**ECA2 (Calcium-transporting ATPase 2, endoplasmic reticulum-type) in Arabidopsis thaliana**

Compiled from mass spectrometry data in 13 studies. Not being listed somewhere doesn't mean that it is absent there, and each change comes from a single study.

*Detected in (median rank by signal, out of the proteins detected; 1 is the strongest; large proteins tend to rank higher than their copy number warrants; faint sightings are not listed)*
• leaf  rank 1700 of 4300 (1 study)
• seed  rank 2500 of 7800 (1 study)
• root  rank 2600 of 6600 (5 studies, 1200 to 3700)
• shoot  rank 2400 of 5300 (2 studies, 2300 to 2500)
• cultured cells  rank 3000 of 5100 (2 studies, 1400 to 4500)
• whole plant  rank 4400 of 6500 (3 studies, 3000 to 6700)

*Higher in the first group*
• carbon starvation vs control with carbon, in atg8 nine-gene mutant — Arabidopsis thaliana plants — 3.2× (n=4)
• nitrogen starvation vs control with nitrogen, in atg8 nine-gene mutant — Arabidopsis thaliana plants — 2.2× (n=4)

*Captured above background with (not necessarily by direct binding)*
• CASP1-TurboID vs cytosolic TurboID — streptavidin pull-downs from roots of Arabidopsis thaliana seedlings fed biotin — 9.6× (n=3)
• CASP1-TurboID vs plasma membrane TurboID (SYP122) — streptavidin pull-downs from roots of Arabidopsis thaliana seedlings fed biotin — 7.4× (n=3)